5577214 – Coatomer subunit alpha, Aedes aegypti

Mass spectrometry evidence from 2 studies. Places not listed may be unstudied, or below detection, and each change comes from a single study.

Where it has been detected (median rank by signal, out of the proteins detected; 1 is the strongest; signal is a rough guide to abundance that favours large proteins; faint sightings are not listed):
- Aag-2 cells (Aedes aegypti with Chikungunya virus)  rank 370 of 1300 (1 study)
- Aag-2 cells  rank 400 of 1400 (1 study)
- testis (Aedes aegypti with Wolbachia pipientis)  rank 850 of 2400 (1 study)

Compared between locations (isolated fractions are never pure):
- early embryo vs testis — Aedes aegypti — 7.8-fold lower (n=3)